**40S ribosomal protein S27 (RPS27) in Sus scrofa**

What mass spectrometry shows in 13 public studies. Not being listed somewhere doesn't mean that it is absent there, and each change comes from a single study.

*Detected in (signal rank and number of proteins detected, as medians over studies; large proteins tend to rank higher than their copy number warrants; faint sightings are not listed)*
cecum	no. 160 of 3500 (1 study)
distal colon	no. 230 of 3200 (1 study)
proximal colon	no. 340 of 3500 (1 study)
articular cartilage	no. 160 of 520 (1 study)
jejunum	no. 430 of 3500 (1 study)
pancreatic ductal organoids	no. 680 of 8300 (1 study)
ileum	no. 500 of 3300 (1 study)
stomach pylorus	no. 500 of 3000 (1 study)
lung	no. 730 of 6100 (1 study)
duodenum	no. 660 of 3500 (1 study)
breast	no. 740 of 2200 (1 study)
glomerulus	no. 600 of 1400 (1 study)
IPEC-J2 cells (Sus scrofa with Salmonella enterica)	no. 800 of 2100 (1 study)
pancreas	no. 1700 of 6500 (2 studies, 390 to 2900)
liver	no. 1000 of 1900 (1 study)
IPEC-J2 cells	no. 1100 of 2000 (1 study)
granulosa cells	no. 1700 of 4300 (1 study)
endometrium	no. 2600 of 5100 (1 study)

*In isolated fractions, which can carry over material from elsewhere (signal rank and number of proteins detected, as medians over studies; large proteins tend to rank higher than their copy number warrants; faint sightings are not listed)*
gastric parietal cells, tubulovesicles	no. 500 of 2400 (1 study)
gastric parietal cells, stimulation-associated vesicles	no. 660 of 2400 (1 study)